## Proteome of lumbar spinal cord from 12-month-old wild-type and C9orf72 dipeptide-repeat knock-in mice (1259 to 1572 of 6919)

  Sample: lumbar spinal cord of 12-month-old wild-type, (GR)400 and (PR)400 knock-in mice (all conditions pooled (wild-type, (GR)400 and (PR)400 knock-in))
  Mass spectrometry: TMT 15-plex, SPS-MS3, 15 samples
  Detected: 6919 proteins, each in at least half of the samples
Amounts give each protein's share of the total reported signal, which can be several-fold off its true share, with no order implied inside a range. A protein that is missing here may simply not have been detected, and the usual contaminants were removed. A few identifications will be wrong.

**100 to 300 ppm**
  ATP-binding cassette sub-family F member 2 (Abcf2)
  Phosphatidylserine lipase ABHD16A (Abhd16a)
  3-ketoacyl-CoA thiolase A, peroxisomal (Acaa1a/Acaa1b)
  Low molecular weight phosphotyrosine protein phosphatase (Acp1)
  Acylphosphatase-2 (Acyp2)
  Afadin (Afdn)
  Arf-GAP with GTPase, ANK repeat and PH domain-containing protein 1 (Agap1)
  Putative adenosylhomocysteinase 3 (Ahcyl2)
  Aminoacyl tRNA synthase complex-interacting multifunctional protein 1 (Aimp1)
  A-kinase anchor protein 9 (Akap9)
  RAC-alpha serine/threonine-protein kinase (Akt1)
  Alpha-1,3/1,6-mannosyltransferase ALG2 (Alg2)
  Rabankyrin-5 (Ankfy1)
  Acidic leucine-rich nuclear phosphoprotein 32 family member A (Anp32a)
  Annexin A1 (Anxa1)
  Apolipoprotein D (Apod)
  ADP-ribosylation factor GTPase-activating protein 1 (Arfgap1)
  Rho GTPase-activating protein 5 (Arhgap5)
  Rho guanine nucleotide exchange factor 12 (Arhgef12)
  ADP-ribosylation factor-like protein 8A (Arl8a)
  Actin-related protein 2/3 complex subunit 1A (Arpc1a)
  Actin-related protein 2/3 complex subunit 4 (Arpc4)
  Actin-related protein 2/3 complex subunit 5-like protein (Arpc5l)
  Arsenite methyltransferase (As3mt)
  Asparagine synthetase [glutamine-hydrolyzing] (Asns)
  Autophagy-related protein 2 homolog B (Atg2b)
  Plasma membrane calcium-transporting ATPase 4 (Atp2b4)
  ATP synthase F(1) complex subunit epsilon, mitochondrial (Atp5f1e)
  ATP synthase F(0) complex subunit f, mitochondrial (Atp5mf)
  V-type proton ATPase subunit F (Atp6v1f)
  V-type proton ATPase subunit G 2 (Atp6v1g2)
  ATP synthase mitochondrial F1 complex assembly factor 1 (Atpaf1)
  Ataxin-10 (Atxn10)
  BAG family molecular chaperone regulator 5 (Bag5)
  Basal cell adhesion molecule (Bcam)
  Biliverdin reductase A (Blvra)
  Flavin reductase (NADPH) (Blvrb)
  eIF5-mimic protein 2 (Bzw1)
  Complement component 1 Q subcomponent-binding protein, mitochondrial (C1qbp)
  Carbonic anhydrase 1 (Ca1)
  Multifunctional protein CAD (Cad)
  Calbindin (Calb1)
  Calcium/calmodulin-dependent protein kinase kinase 2 (Camkk2)
  Calmodulin-regulated spectrin-associated protein 2 (Camsap2)
  Calpain-5 (Capn5)
  Caprin-1 (Caprin1)
  Cysteine--tRNA ligase, cytoplasmic (Cars1)
  Coiled-coil and C2 domain-containing protein 1B (Cc2d1b)
  Cyclin-dependent kinase 5 (Cdk5)
  Phosphatidate cytidylyltransferase 2 (Cds2)
  Centromere protein V (Cenpv)
  Centrosomal protein of 170 kDa protein B (Cep170b)
  Carboxylesterase 1C (Ces1c)
  Chromodomain-helicase-DNA-binding protein 2 (Chd2)
  Cytoskeleton-associated protein 4 (Ckap4)
  C-Maf-inducing protein (Cmip)
  Collagen alpha-1(XV) chain (Col15a1)
  Collagen alpha-2(I) chain (Col1a2)
  COP9 signalosome complex subunit 7a (Cops7a)
  Coronin-2B (Coro2b)
  Coronin-7 (Coro7)
  Carboxypeptidase M (Cpm)
  Catenin beta-1 (Ctnnb1)
  Catenin delta-2 (Ctnnd2)
  NADH-cytochrome b5 reductase 1 (Cyb5r1)
  Cytoplasmic FMR1-interacting protein 1 (Cyfip1)
  Disheveled-associated activator of morphogenesis 1 (Daam1)
  m7GpppX diphosphatase (Dcps)
  Dynactin subunit 3 (Dctn3)
  Dolichyl-diphosphooligosaccharide--protein glycosyltransferase 48 kDa subunit (Ddost)
  ATP-dependent RNA helicase DDX19A (Ddx19a)
  DnaJ homolog subfamily B member 4 (Dnajb4)
  DnaJ homolog subfamily C member 11 (Dnajc11)
  Desmoplakin (Dsp)
  Cytoplasmic dynein 1 intermediate chain 2 (Dync1i2)
  116 kDa U5 small nuclear ribonucleoprotein component (Eftud2)
  EH domain-containing protein 4 (Ehd4)
  Eukaryotic translation initiation factor 3 subunit F (Eif3f)
  Eukaryotic translation initiation factor 3 subunit L (Eif3l)
  Eukaryotic translation initiation factor 4 gamma 2 (Eif4g2)
  Eukaryotic translation initiation factor 5 (Eif5)
  ELAV-like protein 1 (Elavl1)
  Engulfment and cell motility protein 1 (Elmo1)
  Protein enabled homolog (Enah)
  Enolase-phosphatase E1 (Enoph1)
  Exocyst complex component 8 (Exoc8)
  Oxaloacetate tautomerase FAHD1, mitochondrial (Fahd1)
  Protein FAM162A (Fam162a)
  Four and a half LIM domains protein 1 (Fhl1)
  Mitochondrial fission 1 protein (Fis1)
  Formin-binding protein 1 (Fnbp1)
  Ras GTPase-activating protein-binding protein 2 (G3bp2)
  Vitamin D-binding protein (Gc)
  Glutamate--cysteine ligase catalytic subunit (Gclc)
  Elongation factor G, mitochondrial (Gfm1)
  ADP-ribosylation factor-binding protein GGA1 (Gga1)
  Lactoylglutathione lyase (Glo1)
  Glia maturation factor beta (Gmfb)
  Guanine nucleotide-binding protein G(z) subunit alpha (Gnaz)
  Guanine nucleotide-binding protein subunit beta-5 (Gnb5)
  Golgin subfamily A member 3 (Golga3)
  Golgin subfamily A member 4 (Golga4)
  Glycerophosphocholine phosphodiesterase GPCPD1 (Gpcpd1)
  Glutathione peroxidase 1 (Gpx1)
  Glutamate receptor 2 (Gria2)
  GRIP1-associated protein 1 (Gripap1)
  Metabotropic glutamate receptor 3 (Grm3)
  Glycogen synthase kinase-3 beta (Gsk3b)
  Glutathione S-transferase kappa 1 (Gstk1)
  Intracellular hyaluronan-binding protein 4 (Habp4)
  Host cell factor 1 (Hcfc1)
  Potassium/sodium hyperpolarization-activated cyclic nucleotide-gated channel 2 (Hcn2)
  Adenosine 5'-monophosphoramidase HINT2 (Hint2)
  Adenosine 5'-monophosphoramidase HINT3 (Hint3)
  Huntingtin-interacting protein 1 (Hip1)
  Heterogeneous nuclear ribonucleoprotein L-like (Hnrnpll)
  Hemopexin (Hpx)
  3-hydroxyacyl-CoA dehydrogenase type-2 (Hsd17b10)
  Inactive hydroxysteroid dehydrogenase-like protein 1 (Hsdl1)
  Hydroxysteroid dehydrogenase-like protein 2 (Hsdl2)
  Heat shock 70 kDa protein 12B (Hspa12b)
  Immunoglobulin heavy constant mu (Ighm)
  Interleukin enhancer-binding factor 2 (Ilf2)
  Inverted formin-2 (Inf2)
  Phosphatidylinositide phosphatase SAC2 (Inpp5f)
  Importin-7 (Ipo7)
  Ras GTPase-activating-like protein IQGAP1 (Iqgap1)
  IQ motif and SEC7 domain-containing protein 3 (Iqsec3)
  Isochorismatase domain-containing protein 1 (Isoc1)
  Isochorismatase domain-containing protein 2A (Isoc2a)
  Integrin alpha-V (Itgav)
  Inter-alpha-trypsin inhibitor heavy chain H3 (Itih3)
  Inosine triphosphate pyrophosphatase (Itpa)
  Intersectin-2 (Itsn2)
  Kelch repeat and BTB domain-containing protein 11 (Kbtbd11)
  Kinesin heavy chain isoform 5A (Kif5a)
  La-related protein 1 (Larp1)
  Alpha-2-macroglobulin receptor-associated protein (Lrpap1)
  Lumican (Lum)
  Latexin (Lxn)
  Acyl-protein thioesterase 2 (Lypla2)
  Core histone macro-H2A.1 (Macroh2a1)
  Membrane-associated guanylate kinase, WW and PDZ domain-containing protein 1 (Magi1)
  Microtubule-associated protein 1 light chain 3 beta (Map1lc3b)
  Mitogen-activated protein kinase 1 (Mapk1)
  C-Jun-amino-terminal kinase-interacting protein 3 (Mapk8ip3)
  Microtubule-associated protein RP/EB family member 1 (Mapre1)
  Serine/threonine-protein kinase MARK1 (Mark1)
  Methionine--tRNA ligase, cytoplasmic (Mars1)
  Methionine adenosyltransferase 2 subunit beta (Mat2b)
  Muscleblind-like protein 1 (Mbnl1)
  Methylcrotonoyl-CoA carboxylase subunit alpha, mitochondrial (Mccc1)
  Malignant T-cell-amplified sequence 1 (Mcts1)
  Calcium uniporter protein, mitochondrial (Mcu)
  MAM domain-containing glycosylphosphatidylinositol anchor protein 2 (Mdga2)
  NADP-dependent malic enzyme, mitochondrial (Me3)
  Enoyl-[acyl-carrier-protein] reductase, mitochondrial (Mecr)
  Mitofusin-2 (Mfn2)
  MICOS complex subunit MIC13 (Micos13)
  Calcium uptake protein 1, mitochondrial (Micu1)
  Misshapen-like kinase 1 (Mink1)
  Methylmalonyl-CoA mutase, mitochondrial (Mmut)
  MAGUK p55 subfamily member 2 (Mpp2)
  Ras-related protein M-Ras (Mras)
  Protein LYRIC (Mtdh)
  NADH-ubiquinone oxidoreductase chain 4 (Mtnd4)
  Mevalonate kinase (Mvk)
  Major vault protein (Mvp)
  E3 ubiquitin-protein ligase MYCBP2 (Mycbp2)
  Myosin-4 (Myh4)
  Nicotinamide phosphoribosyltransferase (Nampt)
  N-acetylneuraminate-9-phosphate synthase (Nans)
  Neutral cholesterol ester hydrolase 1 (Nceh1)
  NADH dehydrogenase [ubiquinone] 1 alpha subcomplex subunit 2 (Ndufa2)
  NADH dehydrogenase [ubiquinone] 1 alpha subcomplex assembly factor 2 (Ndufaf2)
  NADH dehydrogenase [ubiquinone] 1 beta subcomplex subunit 5, mitochondrial (Ndufb5)
  NADH dehydrogenase [ubiquinone] iron-sulfur protein 4, mitochondrial (Ndufs4)
  NADH dehydrogenase [ubiquinone] iron-sulfur protein 5 (Ndufs5)
  NADH dehydrogenase [ubiquinone] iron-sulfur protein 7, mitochondrial (Ndufs7)
  E3 ubiquitin-protein ligase NEDD4 (Nedd4)
  Protein NipSnap homolog 2 (Nipsnap2)
  NAD(P) transhydrogenase, mitochondrial (Nnt)
  Nucleolar protein 56 (Nop56)
  NAD(P)H dehydrogenase [quinone] 1 (Nqo1)
  GTPase NRas (Nras)
  Neurexin-1 (Nrxn1)
  Diphosphoinositol polyphosphate phosphohydrolase 1 (Nudt3)
  OCIA domain-containing protein 1 (Ociad1)
  5-oxoprolinase (Oplah)
  Oxysterol-binding protein-related protein 1 (Osbpl1a)
  Osteoclast-stimulating factor 1 (Ostf1)
  OTU domain-containing protein 7B (Otud7b)
  Phosphofurin acidic cluster sorting protein 1 (Pacs1)
  Protein kinase C and casein kinase substrate in neurons protein 2 (Pacsin2)
  Platelet-activating factor acetylhydrolase IB subunit alpha1 (Pafah1b3)
  Serine/threonine-protein kinase PAK 2 (Pak2)
  Poly(rC)-binding protein 3 (Pcbp3)
  Propionyl-CoA carboxylase beta chain, mitochondrial (Pccb)
  Neuroendocrine convertase 1 (Pcsk1)
  Prenylcysteine oxidase 1 (Pcyox1)
  [Pyruvate dehydrogenase (acetyl-transferring)] kinase isozyme 3, mitochondrial (Pdk3)
  Pyruvate dehydrogenase phosphatase regulatory subunit, mitochondrial (Pdpr)
  Peflin (Pef1)
  Proenkephalin-A (Penk)
  Phosphoribosylformylglycinamidine synthase (Pfas)
  Prefoldin subunit 2 (Pfdn2)
  Membrane-associated progesterone receptor component 1 (Pgrmc1)
  PHD finger protein 24 (Phf24)
  Phytanoyl-CoA hydroxylase-interacting protein (Phyhip)
  Phosphoinositide 3-kinase regulatory subunit 4 (Pik3r4)
  1-phosphatidylinositol 4,5-bisphosphate phosphodiesterase delta-1 (Plcd1)
  Perilipin-3 (Plin3)
  Plexin-A1 (Plxna1)
  Inorganic pyrophosphatase (Ppa1)
  Protein phosphatase 1 regulatory subunit 14A (Ppp1r14a)
  Serine/threonine-protein phosphatase 2A 56 kDa regulatory subunit epsilon isoform (Ppp2r5e)
  Serine/threonine-protein phosphatase 4 regulatory subunit 1 (Ppp4r1)
  5'-AMP-activated protein kinase subunit gamma-1 (Prkag1)
  cAMP-dependent protein kinase type II-beta regulatory subunit (Prkar2b)
  Protein PRRC2C (Prrc2c)
  Proteasome subunit beta type-3 (Psmb3)
  Proteasome subunit beta type-5 (Psmb5)
  26S proteasome non-ATPase regulatory subunit 12 (Psmd12)
  26S proteasome non-ATPase regulatory subunit 13 (Psmd13)
  26S proteasome non-ATPase regulatory subunit 9 (Psmd9)
  Proteasome activator complex subunit 1 (Psme1)
  Receptor-type tyrosine-protein phosphatase alpha (Ptpra)
  Transcriptional regulator protein Pur-beta (Purb)
  Ras-related protein Rab-10 (Rab10)
  Ras-related protein Rab-21 (Rab21)
  Ras-related protein Rab-5A (Rab5a)
  Rab GTPase-binding effector protein 1 (Rabep1)
  Ran-specific GTPase-activating protein (Ranbp1)
  E3 SUMO-protein ligase RanBP2 (Ranbp2)
  Rho-related GTP-binding protein RhoB (Rhob)
  E3 ubiquitin-protein ligase RNF14 (Rnf14)
  RING finger protein 214 (Rnf214)
  Large ribosomal subunit protein uL5 (Rpl11)
  Large ribosomal subunit protein uL22 (Rpl17)
  Large ribosomal subunit protein eL18 (Rpl18)
  Large ribosomal subunit protein eL29 (Rpl29)
  Large ribosomal subunit protein uL29 (Rpl35)
  Dolichyl-diphosphooligosaccharide--protein glycosyltransferase subunit 2 (Rpn2)
  Small ribosomal subunit protein uS17 (Rps11)
  Small ribosomal subunit protein eS12 (Rps12)
  Small ribosomal subunit protein uS9 (Rps16)
  Small ribosomal subunit protein uS10 (Rps20)
  Small ribosomal subunit protein eS25 (Rps25)
  Ribosomal protein S6 kinase alpha-1 (Rps6ka1)
  Protein S100-A13 (S100a13)
  Scaffold attachment factor B1 (Safb)
  Small COPII coat GTPase SAR1A (Sar1a)
  Myotubularin-related protein 13 (Sbf2)
  Sec1 family domain-containing protein 1 (Scfd1)
  Epimerase family protein SDR39U1 (Sdr39u1)
  Protein transport protein Sec23A (Sec23a)
  Septin-6 (Septin6)
  SERPINE1 mRNA-binding protein 1 (Serbp1)
  Serpin H1 (Serpinh1)
  Splicing factor 1 (Sf1)
  Small glutamine-rich tetratricopeptide repeat-containing protein alpha (Sgta)
  S-phase kinase-associated protein 1 (Skp1)
  Long-chain fatty acid transport protein 1 (Slc27a1)
  Solute carrier family 2, facilitated glucose transporter member 3 (Slc2a3)
  Sarcolemmal membrane-associated protein (Slmap)
  Stromal membrane-associated protein 2 (Smap2)
  Spermine synthase (Sms)
  Small nuclear ribonucleoprotein E (Snrpe)
  Alpha-1-syntrophin (Snta1)
  Sorting nexin-5 (Snx5)
  Cytospin-B (Specc1)
  Signal recognition particle subunit SRP68 (Srp68)
  Lupus La protein homolog (Ssb)
  Serine-threonine kinase receptor-associated protein (Strap)
  Small ubiquitin-related modifier 3 (Sumo3)
  Synaptogyrin-1 (Syngr1)
  Synaptotagmin-7 (Syt7)
  Threonine--tRNA ligase 2, cytoplasmic (Tars3)
  TBC1 domain family member 10B (Tbc1d10b)
  Tubulin-folding cofactor B (Tbcb)
  Transcription elongation factor A protein-like 5 (Tceal5)
  Very-long-chain enoyl-CoA reductase (Tecr)
  Transferrin receptor protein 1 (Tfrc)
  Protein THEM6 (Them6)
  Threonine synthase-like 1 (Thnsl1)
  Thyroid hormone receptor-associated protein 3 (Thrap3)
  Mitochondrial import inner membrane translocase subunit Tim10 (Timm10)
  Mitochondrial import inner membrane translocase subunit Tim9 (Timm9)
  TIP41-like protein (Tiprl)
  Transportin-1 (Tnpo1)
  Tropomyosin alpha-4 chain (Tpm4)
  Heat shock protein 75 kDa, mitochondrial (Trap1)
  Trafficking protein particle complex subunit 9 (Trappc9)
  Tripartite motif-containing protein 3 (Trim3)
  Tumor susceptibility gene 101 protein (Tsg101)
  Tetraspanin-7 (Tspan7)
  Tetratricopeptide repeat protein 1 (Ttc1)
  UDP-N-acetylhexosamine pyrophosphorylase-like protein 1 (Uap1l1)
  Ubiquitin-like modifier-activating enzyme 5 (Uba5)
  Ubiquitin-like modifier-activating enzyme 6 (Uba6)
  Ubiquitin-conjugating enzyme E2 D2 (Ube2d2/Ube2d3)
  UBX domain-containing protein 6 (Ubxn6)
  Ubiquitin-fold modifier 1 (Ufm1)
  Regulator of nonsense transcripts 1 (Upf1)
  Ubiquinol-cytochrome c reductase complex assembly factor 2 (Uqcc2)
  Cytochrome b-c1 complex subunit 8 (Uqcrq)
  Ubiquitin carboxyl-terminal hydrolase 15 (Usp15)
  Ubiquitin carboxyl-terminal hydrolase 8 (Usp8)
  Protein VAC14 homolog (Vac14)
  Vacuolar protein sorting-associated protein 4B (Vps4b)
  WD repeat and FYVE domain-containing protein 3 (Wdfy3)
  WD repeat-containing protein 47 (Wdr47)
  Synaptobrevin homolog YKT6 (Ykt6)
  Zyxin (Zyx)